## RGS14 (Regulator of G-protein signaling 14) in Homo sapiens

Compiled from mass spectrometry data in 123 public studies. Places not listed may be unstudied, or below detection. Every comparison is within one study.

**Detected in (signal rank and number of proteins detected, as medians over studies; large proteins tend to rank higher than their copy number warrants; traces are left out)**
- sputum — no. 500 of 2600 (1 study)
- blood neutrophils — no. 950 of 3900 (8 studies, middle half 830 to 1200)
- substantia nigra — no. 1300 of 5000 (2 studies, 1200 to 1400)
- BT40 cells — no. 1200 of 4600 (1 study)
- CA1 region of hippocampus — no. 1400 of 5300 (1 study)
- neutrophils — no. 1100 of 2900 (5 studies, 900 to 1900)
- hippocampus — no. 1400 of 4200 (3 studies, 1100 to 2100)
- memory T cells — no. 1700 of 5500 (1 study)
- CD4+CCR6+ T cells — no. 1700 of 5000 (1 study)
- naive T cells — no. 1800 of 5400 (1 study)
- JJN-3 cells — no. 2300 of 8400 (1 study)
- monocytes — no. 1400 of 3000 (3 studies, 1400 to 1800)
- Ramos cells — no. 2200 of 6600 (3 studies, 1400 to 2700)
- conventional CD4+ T cells — no. 1500 of 3000 (1 study)
- CD3+ T cells — no. 1500 of 3100 (1 study)
- NCI-H929 cells — no. 2600 of 8500 (1 study)
- regulatory T cells — no. 1600 of 3100 (1 study)
- lymphoma cell lines — no. 2800 of 9100 (1 study)
- CD8+ T cells — no. 1300 of 2100 (1 study)
- T cells — no. 1600 of 3000 (3 studies, 1200 to 2000)
- dentate gyrus — no. 2100 of 4900 (1 study)
- OCI-Ly1 cells — no. 2800 of 7900 (1 study)
- peripheral blood mononuclear cells — no. 2600 of 6100 (4 studies, 2300 to 2800)
- microglia — no. 2800 of 7200 (1 study)
- CD34+ hematopoietic stem/progenitor cells — no. 2800 of 7000 (1 study)
- T2 cells — no. 2300 of 4700 (1 study)
- kidney — no. 1900 of 2900 (1 study)
- frontal cortex — no. 2000 of 3300 (1 study)
- MM.1S cells — no. 2900 of 6800 (3 studies, 1700 to 3100)
- chronic lymphocytic leukemia cells — no. 2200 of 3800 (3 studies, 2000 to 2500)
- colon — no. 2500 of 4800 (1 study)
- HMy2.C1R cells — no. 3200 of 7700 (1 study)
- prefrontal cortex — no. 3400 of 8500 (1 study)
- leukemic stem/progenitor cells — no. 3400 of 7800 (1 study)
- TEX cells — no. 3200 of 6800 (1 study)
- spleen — no. 2200 of 3200 (1 study)
- low-density neutrophils — no. 2300 of 3200 (1 study)
- CD4+ T cells — no. 3500 of 7700 (2 studies, 2700 to 4200)
- CD8+ CAR-T cells — no. 3200 of 6400 (1 study)
- THP-1 cells — no. 3200 of 6100 (5 studies, 1000 to 4800)
- mesenchymal stem cells — no. 3500 of 7500 (1 study)
- iPSC-derived microglia — no. 3400 of 6700 (2 studies, 2400 to 4400)
- temporal cortex — no. 2900 of 4800 (2 studies, 2800 to 2900)
- mobilized peripheral blood CD34+ cells — no. 3800 of 8300 (1 study)
- entorhinal cortex — no. 2900 of 4800 (1 study)
- Jurkat cells — no. 3700 of 7500 (8 studies, middle half 3400 to 4200)
- perirhinal cortex — no. 3000 of 4900 (1 study)
- bronchoalveolar lavage fluid — no. 2900 of 4600 (1 study)
- KG-1 cells — no. 3400 of 6000 (1 study)
- PLB-985 cells — no. 3400 of 5900 (1 study)
- HEL cells — no. 3300 of 5500 (1 study)
- RPMI 8226 cells — no. 3200 of 4900 (1 study)
- THP-1 cells (Homo sapiens with Semliki Forest virus) — no. 3200 of 4900 (1 study)
- SKM-1 cells — no. 3500 of 6000 (1 study)
- bone marrow plasma cells — no. 3500 of 5900 (1 study)
- iPSC-derived macrophages — no. 3900 of 7200 (2 studies, 3100 to 4800)
- tonsil — no. 3300 of 5000 (1 study)
- AML cells — no. 3600 of 5800 (2 studies, 3500 to 3800)
- THP-1 macrophages — no. 3900 of 6300 (2 studies, 3600 to 4200)
- SEM cells — no. 4400 of 8100 (1 study)
- pelvis bone marrow — no. 3700 of 5500 (1 study)
- THP-1 macrophages (Homo sapiens with Vaccinia virus) — no. 4300 of 7200 (1 study)
- vertebra bone marrow — no. 3700 of 5400 (1 study)
- OCI-AML2 cells — no. 3900 of 6100 (1 study)
- RC-K8 cells — no. 4500 of 7800 (1 study)
- LP-1 cells — no. 4600 of 8100 (1 study)
- MV4-11 cells — no. 4400 of 7400 (3 studies, 3200 to 4500)
- SD-1 cells — no. 4000 of 5700 (1 study)
- MOLT-4 cells — no. 4200 of 6100 (1 study)
- HaCaT cells — no. 4700 of 7500 (2 studies, 4500 to 4900)
- OPM-2 cells — no. 5000 of 8100 (1 study)
- HaCaT cells (Homo sapiens with Human alphaherpesvirus 1) — no. 4500 of 6600 (1 study)
- T-ALL cells — no. 5100 of 7500 (1 study)
- ovarian tumor — no. 5600 of 8900 (1 study)
- cultured cancer cells — no. 5600 of 8300 (1 study)

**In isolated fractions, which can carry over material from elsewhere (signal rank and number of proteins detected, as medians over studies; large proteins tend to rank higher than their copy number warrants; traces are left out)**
- plasma cells, cell surface — no. 650 of 3500 (1 study)

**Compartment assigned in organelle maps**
- plasma membrane — THP-1 cells

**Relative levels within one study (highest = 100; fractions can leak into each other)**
- haematopoietic and lymphoid cancer cell lines 100, central nervous system cancer cell lines 18, liver cancer cell lines 17, biliary tract cancer cell lines 15, down to prostate cancer cell lines 7
- HCC1143 cells 100, HCC38 cells 60, MDA-MB-157 cells 54, SUM149PT cells 30, down to CAL-51 cells 22
- TALL-104 cells 100, COG-LL-356h cells 79, CCRF-SB cells 67, CCRF-HSB-2 cells 67, down to DND-41 cells 14
- TALL-104 cells 100, CCRF-HSB-2 cells 57, COG-LL-356h cells 51, CCRF-SB cells 49, down to NALM-16 cells 11

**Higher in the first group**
- chronically stimulated human primary CD8+ T cells expanded in culture; TWS119 (7 µmol/L) vs DMSO: 4.2× (n=3)
- human JMSU1 bladder cancer cells; erdafitinib-resistant vs parental: 1.9× (n=3)
- human SEM B-cell acute lymphoblastic leukemia cells carrying an auxin-inducible degron on CTCF; CTCF degradation by IAA (48 h) vs untreated: 1.4× (n=3)
- human U251 glioblastoma cells under continuous temozolomide treatment; temozolomide for 6 days vs untreated: 1.9× (n=5)

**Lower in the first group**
- human A431 epidermoid carcinoma cells; gefitinib (48 h) vs untreated, both with control siRNA: 1.5× (n=3)
- primary B cells isolated from human peripheral blood and cultured; EBV infection (2 days) vs uninfected: 2× (n=3)
- primary B cells isolated from human peripheral blood and cultured; EBV infection (4 days) vs uninfected: 1.6× (n=3)
- sorted CD14++CD16- classical blood monocytes of adults; ARDS vs healthy control: 3.4× (n=4)
- human HL-60 acute myeloid leukemia cells; venetoclax-azacitidine resistant subline vs parental: 1.8× (n=4)
- early-stage non-small cell lung cancer tumours; large cell neuroendocrine carcinoma vs adenocarcinoma: 1.3× (n=10)
- human MEG-01 megakaryoblastic cells; wild-type FLI1 overexpression vs empty vector: 1.7× (n=4)
- human MM.1S multiple myeloma cells; E14 (1 µM, 18 h) vs DMSO: 1.6× (n=4)
- extracellular vesicles secreted by human MOLM-14 acute myeloid leukemia cells; 100 nM crenolanib vs DMSO control: 1.5× (n=3)
- extracellular vesicles secreted by human MOLM-14 acute myeloid leukemia cells; 10 nM crenolanib plus 50 nM HPI-1 vs DMSO control: 1.6× (n=3)
- human ReNcell neural stem cells differentiated into neurons; day 3 vs day 0 of neuronal induction, 2D culture: 3× (n=2)
- human ReNcell neural stem cells differentiated into neurons; day 8 vs day 0 of neuronal induction, 2D culture: 3.7× (n=2)
- human ReNcell neural stem cells differentiated into neurons; day 18 vs day 0 of neuronal induction, 2D culture: 3.1× (n=2)
- human ReNcell neural stem cells differentiated into neurons; day 3 vs day 0 of neuronal induction, 3D culture: 3.1× (n=2); this study has 2 more such comparisons
- sputum of people with cystic fibrosis; ELX/TEZ/IVA treatment vs baseline before treatment: 1.6× (n=23)
- laser-microdissected grey matter of temporal cortex from human post-mortem brain; semantic dementia vs non-demented controls: 1.6× (n=22)

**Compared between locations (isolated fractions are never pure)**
- Homo sapiens CD4+ T cells; nucleus vs cytosol, resting cells: 4.4× lower (n=3)
- Homo sapiens CD4+ T cells; membrane/organelle fraction vs cytosol, resting cells: 2.5× lower (n=3)
- Homo sapiens; low-density vs normal-density neutrophils, both from G-CSF-treated donors: 4.1× lower (n=6)

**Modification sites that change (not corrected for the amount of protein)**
- S203 phosphorylation (O43566): human NCI-H358 lung cancer cells; MRTX1257 (72 h) vs DMSO: 1.6× lower (n=4)
- S203 phosphorylation (O43566): human skin-derived mast cells cultured from skin; SCF (30 min) vs untreated: 1.5× lower (n=3)
- S203 phosphorylation (O43566): human skin-derived mast cells cultured from foreskin tissue; SCF (30 min) vs untreated: 1.5× lower (n=3)
- S218 phosphorylation (O43566): mononuclear cells from acute myeloid leukemia patient blood, snap-frozen; overnight delay vs direct processing, both snap-frozen: 2.3× higher (n=2)
- S218 phosphorylation (O43566): human ML-1 cells; 10% serum (10 min) vs untreated: 4.6× higher (n=4)
- S218 phosphorylation (O43566): human skin-derived mast cells cultured from skin; SCF (30 min) vs untreated: 1.9× lower (n=3)
- S218 phosphorylation (O43566): human skin-derived mast cells cultured from foreskin tissue; SCF (30 min) vs untreated: 1.9× lower (n=3)
- S263 phosphorylation (O43566): human SU-DHL-4 cells; additional 10% serum (10 min) vs untreated: 19× higher (n=4)
- S288 phosphorylation (O43566): human 59M ovarian cancer cells; CT45 siRNA vs control siRNA, untreated: 1.6× lower (n=4)
- S288 phosphorylation (O43566): human BL-2 Burkitt lymphoma cells; 30 min anti-IgM stimulation vs unstimulated, both with DMSO solvent: 1.5× higher (n=2)
- S288 phosphorylation (O43566): washed blood platelets from healthy adult volunteers; CRP-XL (10 µg/ml, 5 min) vs resting: 1.4× higher (n=5)
- S288 phosphorylation (O43566): human OVCAR-8 ovarian cancer cells; brigatinib (2.5 µM, 24 h) vs untreated: 2.2× lower (n=3)
- S288 phosphorylation (O43566): human SW-480 colorectal adenocarcinoma cells; LB-100 (4 µM, 12 h) vs untreated: 1.6× higher (n=4)
- S291 phosphorylation (O43566): mononuclear cells from acute myeloid leukemia patient blood, snap-frozen; overnight delay vs direct processing, both snap-frozen: 2.5× higher (n=2)
- S338 phosphorylation (O43566): human BL-2 Burkitt lymphoma cells; 30 min anti-IgM stimulation vs unstimulated, both with DMSO solvent: 1.5× higher (n=2)
- T292 phosphorylation (O43566): human BL-2 Burkitt lymphoma cells; 30 min anti-IgM stimulation vs unstimulated, both with DMSO solvent: 1.7× higher (n=2)